**MKP1 – Protein-tyrosine-phosphatase MKP1 in Arabidopsis thaliana**

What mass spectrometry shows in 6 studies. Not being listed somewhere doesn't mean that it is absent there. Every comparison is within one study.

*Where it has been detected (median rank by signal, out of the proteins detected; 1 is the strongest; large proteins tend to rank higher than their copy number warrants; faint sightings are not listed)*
- root | no. 3900 of 7800 (2 studies, 3200 to 4600)
- cell suspension culture | no. 3100 of 4800 (1 study)
- whole plant | no. 6900 of 10000 (1 study)

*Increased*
- nitrogen starvation vs control with nitrogen, in atg5 knockout [Arabidopsis thaliana plants]: 2× (n=4)
- nitrogen starvation vs control with nitrogen, in atg7 knockout [Arabidopsis thaliana plants]: 2× (n=4)

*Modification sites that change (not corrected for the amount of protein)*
- S558 phosphorylation (Q9C5S1): phosphate vs phosphite [Arabidopsis thaliana suspension cell cultures]: 9.9× lower (n=3)